# Carbonic anhydrase (LOC100382491) in Zea mays

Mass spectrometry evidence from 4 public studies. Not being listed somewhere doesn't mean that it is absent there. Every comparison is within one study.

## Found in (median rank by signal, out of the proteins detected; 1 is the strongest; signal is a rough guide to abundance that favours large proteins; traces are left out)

- leaf: no. 400 of 1500 (2 studies, 260 to 540)
- root: no. 1400 of 2200 (1 study)

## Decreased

- PEG osmotic stress vs control in tolerant line [leaves of popcorn maize seedlings of the osmotic-tolerant inbred line 1824-2]: quantified only in Tolerant control (n=3)
- PEG osmotic stress vs control in sensitive line [leaves of popcorn maize seedlings of the osmotic-sensitive inbred line 1877-3]: quantified only in Sensitive control (n=3)